Phosphosite changes in mouse embryonic stem cells after 4 h of cisplatin

Mouse embryonic stem cells were SILAC-labelled and exposed for 4 h to cisplatin at a dose that halves viability, or mock-treated, and their phosphopeptides were enriched and quantified. Cisplatin forms intra- and inter-strand DNA crosslinks and adducts that stall replication and transcription. This activates checkpoint kinases that phosphorylate many DNA repair and checkpoint proteins; in this study the response ran predominantly through the replication-stress kinase ATR rather than ATM.

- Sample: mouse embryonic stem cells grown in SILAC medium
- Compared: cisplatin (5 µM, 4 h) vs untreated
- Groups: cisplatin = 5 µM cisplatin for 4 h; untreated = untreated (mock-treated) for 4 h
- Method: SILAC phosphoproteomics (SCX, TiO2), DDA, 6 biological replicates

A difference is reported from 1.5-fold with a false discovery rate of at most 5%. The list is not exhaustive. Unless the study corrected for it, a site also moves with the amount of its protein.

Of 8854 phosphorylation sites tested, 101 were higher and 57 lower in “cisplatin” than in “untreated”.

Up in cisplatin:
- Mdc1 T916 – Mediator of DNA damage checkpoint protein 1 [Q5PSV9]  11-fold, 4/4 agree
- Tnik S651 – Traf2 and NCK-interacting protein kinase [P83510]  10-fold, 2/2 agree
- Brca1 S1422 – Breast cancer type 1 susceptibility protein homolog [P48754]  9.1-fold, 6/6 agree
- Ranbp2 S128 – E3 SUMO-protein ligase RanBP2 [Q9ERU9]  7.5-fold, 5/5 agree
- Dppa4 S24 – Developmental pluripotency-associated protein 4 [Q8CCG4]  6.9-fold, 5/5 agree
- Mdc1 S176 – Mediator of DNA damage checkpoint protein 1 [Q5PSV9]  6.7-fold, 6/6 agree
- Parp1 S873 – Poly [ADP-ribose] polymerase [P11103]  6.5-fold, 3/3 agree
- Ctps1 S210 – CTP synthase 1 [P70698]  5.7-fold, 3/3 agree
- Rsf1 S528 – Remodeling and spacing factor 1 [E9PWW9]  5.4-fold, 6/6 agree
- Ppm1g S201 – Protein phosphatase 1G [Q61074]  5.2-fold, 6/6 agree
- Tp53bp1 T305 – TP53-binding protein 1 [P70399]  5.2-fold, 6/6 agree
- Mcm6 S13 – DNA replication licensing factor MCM6 [P97311]  5-fold, 6/6 agree
- Cggbp1 S164 – CGG triplet repeat-binding protein 1 [Q8BHG9]  4.9-fold, 6/6 agree
- Chek1 S317 – Serine/threonine-protein kinase Chk1 [G3UYB1]  4.8-fold, 2/2 agree
- Palb2 S154 – Partner and localizer of BRCA2 [Q3U0P1]  4.6-fold, 2/2 agree
- Hnrnpul1 S513 – Heterogeneous nuclear ribonucleoprotein U-like protein 1 [Q8VDM6]  4.6-fold, 2/2 agree
- Bod1l S1685 – Biorientation of chromosomes in cell division protein 1-like 1 [E9Q6J5]  4.2-fold, 4/4 agree
- Smc1a S966 – Structural maintenance of chromosomes protein 1A [Q9CU62]  4.2-fold, 5/5 agree
- Tnip1 S416 – TNFAIP3-interacting protein 1 [Q9WUU8]  4.2-fold, 6/6 agree
- Wdhd1 S898 – WD repeat and HMG-box DNA-binding protein 1 [E9QPB3]  4.1-fold, 4/4 agree
- Ccdc77 S38 – Coiled-coil domain-containing protein 77 [Q9CZH8]  4.1-fold, 2/2 agree
- Znf281 S805 – Zinc finger protein 281 [Q99LI5]  4.1-fold, 4/4 agree
- Chd1 S1396 – Chromodomain-helicase-DNA-binding protein 1 [P40201]  4-fold, 2/2 agree
- Pus7 S40 – Pseudouridylate synthase 7 homolog [Q91VU7]  3.7-fold, 6/6 agree
- Nbn S58 – Nibrin [Q9R207]  3.5-fold, 2/2 agree
- Nsmce4a S373 – Non-structural maintenance of chromosomes element 4 [G3XA30]  3.5-fold, 6/6 agree
- Rsf1 S668 – Remodeling and spacing factor 1 [E9PWW9]  3.4-fold, 2/2 agree
- Tp53bp1 S571 – TP53-binding protein 1 [P70399]  3.4-fold, 4/4 agree
- Psma1 S247 – Proteasome subunit alpha type-1 [Q9R1P4]  3.4-fold, 4/4 agree
- Rbm14 S256 – RNA-binding protein 14 [Q8C2Q3]  3.3-fold, 2/2 agree
- Surf6 S97 – Surfeit locus protein 6 [P70279]  3.3-fold, 4/4 agree
- Zcchc8 S413 – Zinc finger CCHC domain-containing protein 8 [Q9CYA6]  3.3-fold, 2/2 agree
- Phf14 S929 – PHD finger protein 14 [Q9D4H9]  3.1-fold, 4/4 agree
- Trim28 S441 – Transcription intermediary factor 1-beta [Q62318]  3.1-fold, 3/3 agree
- Anks3 S2 – Ankyrin repeat and SAM domain-containing protein 3 [Q9CZK6]  3-fold, 4/4 agree
- Zc3hc1 S328 – Nuclear-interacting partner of ALK [Q80YV2]  2.9-fold, 3/3 agree
- Lrrfip1 S16 – Leucine-rich repeat flightless-interacting protein 1 [Q3UZ39]  2.8-fold, 6/6 agree
- Ogt S20 – UDP-N-acetylglucosamine--peptide N-acetylglucosaminyltransferase 110 kDa subunit [Q8CGY8]  2.8-fold, 4/4 agree
- Rsf1 S350 – Remodeling and spacing factor 1 [E9PWW9]  2.8-fold, 6/6 agree
- Kdm4b S453 – Lysine-specific demethylase 4B [Q91VY5]  2.7-fold, 3/3 agree
- Kat6a S472 – Histone acetyltransferase [Q8BZ21]  2.7-fold, 6/6 agree
- Kif23 S905 – Kinesin-like protein KIF23 [E9Q5G3]  2.6-fold, 3/3 agree
- Ppp1r7 S12 – Protein phosphatase 1 regulatory subunit 7 [Q3UM45]  2.6-fold, 6/6 agree
- Brca1 T1199 – Breast cancer type 1 susceptibility protein homolog [P48754]  2.5-fold, 6/6 agree
- Nsmce4a S375 – Non-structural maintenance of chromosomes element 4 [G3XA30]  2.5-fold, 6/6 agree
- Pabpn1 S91 – Polyadenylate-binding protein 2 [Q8CCS6]  2.5-fold, 4/4 agree
- Rad51c S347 – DNA repair protein RAD51 homolog 3 [Q924H5]  2.4-fold, 5/6 agree
- Taf1c T802 – TATA box-binding protein-associated factor RNA polymerase I subunit C [Q6PDZ2]  2.4-fold, 6/6 agree
- Hmga1 S44 – High mobility group protein HMG-I/HMG-Y [P17095]  2.4-fold, 3/3 agree
- Brca1 S790 – Breast cancer type 1 susceptibility protein homolog [P48754]  2.4-fold, 6/6 agree
- Ahdc1 S825 – Transcription factor Gibbin [Q6PAL7]  2.4-fold, 3/3 agree
- Mdc1 S593 – Mediator of DNA damage checkpoint protein 1 [Q5PSV9]  2.4-fold, 6/6 agree
- Bud23 S219 – 18S rRNA (guanine-N(7))-methyltransferase [Q9CY21]  2.3-fold, 6/6 agree
- Clspn S424 – Claspin [Q80YR7]  2.3-fold, 6/6 agree
- Slc4a1ap S478 – Solute carrier family 4 (anion exchanger), member 1, adaptor protein [E9Q1Q0]  2.2-fold, 4/4 agree
- Cct3 S458 – T-complex protein 1 subunit gamma [P80318]  2.2-fold, 5/5 agree
- Smarcad1 S298 – SWI/SNF-related matrix-associated actin-dependent regulator of chromatin subfamily A containing DEAD/H box 1 [Q04692]  2.2-fold, 6/6 agree
- Tp53bp1 S523 – TP53-binding protein 1 [P70399]  2.2-fold, 5/5 agree
- Fanci S555 – Fanconi anemia group I protein homolog [Q8K368]  2.1-fold, 5/5 agree
- Zbtb7a S141 – Zinc finger and BTB domain-containing protein 7A [O88939]  2.1-fold, 5/5 agree
- Tssc4 S316 – U5 small nuclear ribonucleoprotein TSSC4 [Q9JHE7]  2.1-fold, 4/4 agree
- Zc3h11a S521 – Zinc finger CCCH domain-containing protein 11A [Q6NZF1]  2.1-fold, 3/3 agree
- Srrm2 S1194 – Serine/arginine repetitive matrix protein 2 [Q8BTI8]  2-fold, 6/6 agree
- Dck S74 – Deoxycytidine kinase [P43346]  2-fold, 6/6 agree
- Ctdp1 S902 – RNA polymerase II subunit A C-terminal domain phosphatase [Q7TSG2]  2-fold, 3/3 agree
- Smc1a S957 – Structural maintenance of chromosomes protein 1A [Q9CU62]  2-fold, 5/5 agree
- Mapk14 S2 – Mitogen-activated protein kinase 14 [P47811]  2-fold, 6/6 agree
- Acss2 S30 – Acetyl-coenzyme A synthetase, cytoplasmic [Q9QXG4]  2-fold, 3/3 agree
- Ercc3 S34 – General transcription and DNA repair factor IIH helicase/translocase subunit XPB [P49135]  1.9-fold, 5/5 agree
- Huwe1 S2391 – E3 ubiquitin-protein ligase HUWE1 [Q7TMY8]  1.9-fold, 3/3 agree
- Foxk1 S414 – Forkhead box protein K1 [P42128]  1.9-fold, 6/6 agree
- Cgnl1 S252 – Cingulin-like protein 1 [Q6AW69]  1.8-fold, 5/6 agree
- Morc1 S763 – MORC family CW-type zinc finger protein 1 [Q9WVL5]  1.8-fold, 4/4 agree
- Dicer1 S1464 – Endoribonuclease Dicer [Q8R418]  1.8-fold, 4/4 agree
- Atm S1987 – Serine-protein kinase ATM [Q62388]  1.8-fold, 6/6 agree
- Thoc1 S2 – THO complex subunit 1 [Q8R3N6]  1.8-fold, 6/6 agree
- Ubqln4 S313 – Ubiquilin-4 [Q99NB8]  1.8-fold, 3/3 agree
- Lgals1 S8 – Galectin-1 [P16045]  1.8-fold, 3/3 agree
- Ccne1 S385 – G1/S-specific cyclin-E1 [Q61457]  1.8-fold, 6/6 agree
- Pafah1b2 S2 – Platelet-activating factor acetylhydrolase IB subunit alpha2 [Q61206]  1.7-fold, 6/6 agree
- Dmrt1 S323 – Doublesex- and mab-3-related transcription factor 1 [Q9QZ59]  1.7-fold, 4/4 agree
- Trip12 S1610 – E3 ubiquitin-protein ligase TRIP12 [G5E870]  1.7-fold, 6/6 agree
- Utp14b S445 – U3 small nucleolar RNA-associated protein 14 homolog B [Q6EJB6]  1.7-fold, 4/4 agree
- Dbi S2 – Acyl-CoA-binding protein [P31786]  1.6-fold, 4/4 agree
- Trappc12 S234 – Trafficking protein particle complex subunit 12 [Q8K2L8]  1.6-fold, 5/5 agree
- Gatad2a S69 – Transcriptional repressor p66 alpha [Q8CHY6]  1.6-fold, 5/5 agree
- Pebp1 S185 – Phosphatidylethanolamine-binding protein 1 [P70296]  1.6-fold, 4/4 agree
- Brca1 S1481 – Breast cancer type 1 susceptibility protein homolog [P48754]  1.6-fold, 5/5 agree
- Clspn S823 – Claspin [Q80YR7]  1.6-fold, 5/5 agree
- Sik3 S551 – Serine/threonine-protein kinase SIK3 [Q6P4S6]  1.6-fold, 4/4 agree
- Palb2 S462 – Partner and localizer of BRCA2 [Q3U0P1]  1.6-fold, 5/5 agree
- Mtcl2 S1251 – Microtubule cross-linking factor 2 [E1U8D0]  1.6-fold, 6/6 agree
- Rrm1 S780 – Ribonucleoside-diphosphate reductase large subunit [P07742]  1.6-fold, 6/6 agree
- Tmem51 Y130 – Transmembrane protein 51 [Q99LG1]  1.6-fold, 4/4 agree
- Rbbp7 S3 – Histone-binding protein RBBP7 [Q60973]  1.6-fold, 6/6 agree
- Rnf113a2 T330 – Ring finger protein 113A2 [Q14B01]  1.6-fold, 5/5 agree
- Phka2 S729 – Phosphorylase b kinase regulatory subunit alpha, liver isoform [Q8BWJ3]  1.5-fold, 6/6 agree
- Son S2375 – Protein SON [Q9QX47]  1.5-fold, 5/5 agree
- Nav2 S1853 – Neuron navigator 2 [V9GXT3]  1.5-fold, 5/5 agree
- Srsf6 S23 – Serine/arginine-rich splicing factor 6 [Q3TWW8]  1.5-fold, 4/4 agree
- Chd8 S2213 – Chromodomain-helicase-DNA-binding protein 8 [Q09XV5]  1.5-fold, 4/4 agree

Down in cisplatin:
- Maml3 T306 – Mastermind like transcriptional coactivator 3 [E9Q6E8]  290-fold, 2/2 agree
- Cep78 S658 – Centrosomal protein of 78 kDa [Q6IRU7]  110-fold, 3/3 agree
- Aatf S283 and/or S287 and/or S288 – Protein AATF [Q9JKX4]  19-fold, 2/2 agree
- Supt20h S296 – Transcription factor SPT20 homolog [Q7TT00]  15-fold, 3/3 agree
- Rif1 S1847 – Telomere-associated protein RIF1 [Q6PR54]  13-fold, 2/2 agree
- Vps13c Y3379 and/or Y3380 – Intermembrane lipid transfer protein VPS13C [Q8BX70]  8.5-fold, 4/4 agree
- Tmem131 S1601 – Transmembrane protein 131 [O70472]  8-fold, 3/3 agree
- Ppip5k2 T1071 – Inositol hexakisphosphate and diphosphoinositol-pentakisphosphate kinase 2 [Q6ZQB6]  6.6-fold, 3/3 agree
- Capn15 S345 – Calpain-15 [Q9JLG8]  6.2-fold, 4/4 agree
- Ptpn14 S594 – Tyrosine-protein phosphatase non-receptor type 14 [Q62130]  5.2-fold, 6/6 agree
- Bltp1 S4124 – Bridge-like lipid transfer protein family member 1 [A2AAE1]  4.4-fold, 4/4 agree
- Abl2 S656 – Non-specific protein-tyrosine kinase [Q4JIM5]  3.9-fold, 2/2 agree
- Nup107 S4 – Nuclear pore complex protein Nup107 [Q8BH74]  3.6-fold, 2/2 agree
- Pdpk1 S38 – 3-phosphoinositide-dependent protein kinase 1 [Q9Z2A0]  2.7-fold, 3/3 agree
- Hnrnpm S396 – Heterogeneous nuclear ribonucleoprotein M [Q9D0E1]  2.5-fold, 3/3 agree
- Ccdc77 T4 – Coiled-coil domain-containing protein 77 [Q9CZH8]  2.2-fold, 4/4 agree
- Skt Y244 – Sickle tail protein [A2AQ25]  2.2-fold, 6/6 agree
- Tsc1 S1074 – Hamartin [Q9EP53]  2.1-fold, 4/4 agree
- Tmpo S344 – Lamina-associated polypeptide 2, isoforms beta/delta/epsilon/gamma [Q61029-3]  2-fold, 3/3 agree
- Tp53bp1 S1115 – TP53-binding protein 1 [P70399]  2-fold, 5/5 agree
- Lrrc40 S71 – Leucine-rich repeat-containing protein 40 [Q9CRC8]  2-fold, 4/4 agree
- Mdc1 T444 – Mediator of DNA damage checkpoint protein 1 [Q5PSV9]  2-fold, 3/3 agree
- Tp53bp1 S1096 – TP53-binding protein 1 [P70399]  1.9-fold, 6/6 agree
- Rif1 S1387 – Telomere-associated protein RIF1 [Q6PR54]  1.9-fold, 6/6 agree
- Smc5 T1096 – Structural maintenance of chromosomes protein 5 [Q8CG46]  1.9-fold, 3/3 agree
- Cdc25a S18 – M-phase inducer phosphatase 1 [P48964]  1.9-fold, 5/5 agree
- Donson S9 – Protein downstream neighbor of Son [Q9QXP4]  1.8-fold, 5/5 agree
- Palb2 S468 – Partner and localizer of BRCA2 [Q3U0P1]  1.8-fold, 6/6 agree
- Zdhhc5 S621 – Palmitoyltransferase ZDHHC5 [Q8VDZ4]  1.8-fold, 6/6 agree
- Sall4 S773 – Sal-like protein 4 [Q8BX22]  1.7-fold, 6/6 agree
- Bptf T1971 – Bromodomain PHD finger transcription factor [E9Q6A7]  1.7-fold, 6/6 agree
- Mdc1 S1443 – Mediator of DNA damage checkpoint protein 1 [Q5PSV9]  1.7-fold, 6/6 agree
- Prr14 S43 – Proline-rich protein 14 [Q7TPN9]  1.7-fold, 6/6 agree
- Atrx S783 – Transcriptional regulator ATRX [Q61687]  1.6-fold, 6/6 agree
- Nup188 T1515 – Nucleoporin NUP188 [Q6ZQH8]  1.6-fold, 5/5 agree
- Ahctf1 T1824 – Protein ELYS [Q8CJF7]  1.6-fold, 6/6 agree
- Ncaph S12 – Condensin complex subunit 2 [Q8C156]  1.6-fold, 5/5 agree
- Utf1 S171 and/or S172 – Undifferentiated embryonic cell transcription factor 1 [Q6J1H4]  1.6-fold, 6/6 agree
- Numa1 T1758 – Nuclear mitotic apparatus protein 1 [E9Q7G0]  1.6-fold, 4/4 agree
- E2f8 T58 – Transcription factor E2F8 [Q58FA4]  1.6-fold, 5/5 agree
- Cdca2 S886 – Cell division cycle-associated protein 2 [Q14B71]  1.6-fold, 4/4 agree
- Senp3 S102 – Sentrin-specific protease 3 [Q9EP97]  1.6-fold, 6/6 agree
- Uhrf1 S656 – E3 ubiquitin-protein ligase UHRF1 [Q8VDF2]  1.6-fold, 4/4 agree
- Gli1 S941 – Zinc finger protein GLI1 [P47806]  1.6-fold, 5/5 agree
- Smndc1 S201 – Survival of motor neuron-related-splicing factor 30 [Q8BGT7]  1.6-fold, 6/6 agree
- Plekha7 S1093 – Pleckstrin homology domain-containing family A member 7 [Q3UIL6]  1.5-fold, 4/4 agree
- Phldb1 S335 – Pleckstrin homology-like domain family B member 1 [Q6PDH0]  1.5-fold, 5/5 agree
- Pbrm1 S636 – Protein polybromo-1 [Q8BSQ9]  1.5-fold, 5/5 agree
- Utf1 S174 – Undifferentiated embryonic cell transcription factor 1 [Q6J1H4]  1.5-fold, 6/6 agree
- Clasp2 S944 – CLIP-associating protein 2 [Q8BRT1]  1.5-fold, 6/6 agree
- Wiz S1167 – Protein Wiz [O88286]  1.5-fold, 6/6 agree
- Ranbp2 S2107 – E3 SUMO-protein ligase RanBP2 [Q9ERU9]  1.5-fold, 6/6 agree
- H1-3 T18 – Histone H1.3 [P43277]  1.5-fold, 6/6 agree
- Phf14 S295 – PHD finger protein 14 [Q9D4H9]  1.5-fold, 6/6 agree
- Haus6 S750 – HAUS augmin-like complex, subunit 6 [Q6NV99]  1.5-fold, 6/6 agree
- Ung S57 – Uracil-DNA glycosylase [P97931]  1.5-fold, 6/6 agree
- Pif1 S40 – ATP-dependent DNA helicase PIF1 [Q80SX8]  1.5-fold, 5/5 agree

The sites that rise most belong largely to DNA damage response proteins, including Mdc1, Brca1, Tp53bp1, Nbn, Palb2, Smc1a S966 and the ATR target site Chek1 S317. This fits replication-stress checkpoint signalling. The values are site-level ratios not corrected for total protein, so some changes may partly reflect protein amounts.